Title: Homo sapiens KCNU1 (Potassium channel subfamily U member 1) [A8MYU2]

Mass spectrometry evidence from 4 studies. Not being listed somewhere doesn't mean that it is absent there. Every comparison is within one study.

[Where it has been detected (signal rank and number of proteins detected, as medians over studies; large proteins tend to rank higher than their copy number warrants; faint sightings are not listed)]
sperm: #1900 of 6800 (2 studies, 1500 to 2300)
iPSC-derived cardiac cells: #3000 of 6800 (1 study)

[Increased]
doxycycline-induced EWSR1-FLI1 knockdown vs untreated, in human SK-ES-1 Ewing sarcoma cells with doxycycline-inducible EWSR1-FLI1 shRNA: 1.5x (n=3)